== Polar metabolites in human HCC1806 breast cancer cells after GSK2194069 exposure ==

HCC1806 cells, a triple-negative human breast cancer line, were grown for 24 hours in the presence of 1 µM GSK2194069, a selective small-molecule inhibitor of fatty acid synthase. Fatty acid synthase condenses acetyl-CoA with malonyl-CoA to make palmitate, so its inhibition is expected to raise malonyl-CoA and perturb linked metabolism. Cells were extracted with cold 80% methanol and analysed by targeted HILIC mass spectrometry in positive ion mode.

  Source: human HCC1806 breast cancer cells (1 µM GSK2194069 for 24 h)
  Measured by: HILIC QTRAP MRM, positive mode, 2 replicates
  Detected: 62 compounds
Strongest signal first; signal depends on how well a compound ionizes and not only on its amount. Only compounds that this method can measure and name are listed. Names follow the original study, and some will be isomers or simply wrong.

  Glutathione
  Pyroglutamic acid
  Alanine
  Leucine
  ATP
  Methionine
  Isoleucine
  4-Hydroxyproline
  Tyrosine
  Proline
  CAR 2:0
  NAD+
  GABA
  Tryptophan
  Choline
  Valine
  ADP
  Carnitine
  Asparagine
  Histidine
  Glutamine
  CAR 3:0
  Serine
  Glycine
  Nicotinamide
  Threonine
  Pyridoxine
  Lysine
  Ornithine
  Thiamine
  Urea
  Pantothenic acid
  Acetyl-CoA
  NADH
  Biotin
  Malonyl-CoA
  Guanine
  Adenine
  Citrulline
  beta-Alanine
  Ethanolamine
  Cytidine
  Sarcosine
  Folic acid
  CAR 6:0
  4-Aminobenzoic acid
  CAR 22:1
  CAR 1:0
  CAR 14:1
  CAR 18:0
  Myristoyl-CoA
  CAR 10:0
  CAR 13:0
  CAR 20:1
  CAR 17:0
  CAR 15:0
  CAR 11:0
  CAR 12:1
  CAR 17:1
  Adenosylcobalamin
  Formyl-CoA
  Methylcobalamin

The highest signals come from glutathione and pyroglutamic acid, with alanine, leucine, ATP and methionine next. Pyroglutamic acid can partly arise from glutamine or glutamate cyclizing during analysis. Compound-to-compound comparisons are approximate because ionization efficiency differs between metabolites.